P01896 H-2 class I histocompatibility antigen, alpha chain, Mus musculus

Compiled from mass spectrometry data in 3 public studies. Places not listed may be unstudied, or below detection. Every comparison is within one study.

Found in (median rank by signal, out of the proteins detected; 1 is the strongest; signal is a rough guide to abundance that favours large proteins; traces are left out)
- colon (Mus musculus with Citrobacter rodentium); #620 of 4700 (1 study)
- Th17 cells; #1400 of 3100 (1 study)

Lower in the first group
- membrane fraction of bone marrow cells from INR leukemic mice co-cultured with bone marrow endothelial cells; Compound 27 Elovl1 inhibitor (7 days) vs vehicle: 8.6x (n=3)